Title: THR4, Threonine synthase in Candida albicans

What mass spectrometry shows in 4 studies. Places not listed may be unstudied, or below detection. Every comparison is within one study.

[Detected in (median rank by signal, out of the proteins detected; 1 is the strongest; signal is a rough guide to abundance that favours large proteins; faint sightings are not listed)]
• cultured cells	no. 240 of 3600 (3 studies, 220 to 400)
• bone marrow-derived macrophages (Mus musculus with Candida albicans)	no. 1400 of 9300 (1 study)

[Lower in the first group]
• Spider medium vs YNB minimal medium, in Candida albicans SC5314 cells: 1.6× (n=4)
• gid5 deletion vs wild type, in Candida albicans cells: 1.6× (n=3)